## Glycine max LOC100306228, Knottin scorpion toxin-like domain-containing protein

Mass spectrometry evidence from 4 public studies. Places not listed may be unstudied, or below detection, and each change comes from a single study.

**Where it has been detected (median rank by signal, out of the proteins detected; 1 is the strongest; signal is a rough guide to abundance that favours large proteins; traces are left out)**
  miso (microbial community with Glycine max) — #41 of 1200 (1 study)
  alternative protein food — #79 of 4300 (1 study)
  tempeh (microbial community with Glycine max) — #53 of 1100 (1 study)
  radicle — #200 of 3100 (1 study)
  seed — #59 of 98 (1 study)

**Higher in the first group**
  50 mM CaCl2 vs water, in radicles of germinating soybean seeds: 6.8-fold (n=3)